## Toxoplasma gondii TGGT1_248320, carrier superfamily protein

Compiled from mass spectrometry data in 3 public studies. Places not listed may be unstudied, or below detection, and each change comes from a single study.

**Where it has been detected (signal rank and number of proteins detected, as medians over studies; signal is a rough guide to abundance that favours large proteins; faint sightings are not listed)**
tachyzoites	no. 2100 of 4800 (2 studies, 1900 to 2300)

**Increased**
Toxoplasma gondii GT1 tachyzoites purified from infected human foreskin fibroblast cultures; iron depletion (deferoxamine) vs control: 1.5x (n=3)
Toxoplasma gondii tachyzoites (RH dKU80 background) complemented with TgPRO, grown in human fibroblasts and isolated; 1% oxygen vs 21% oxygen, in parasites with RNA-binding-deficient TgPRO mutant: 1.4x (n=3)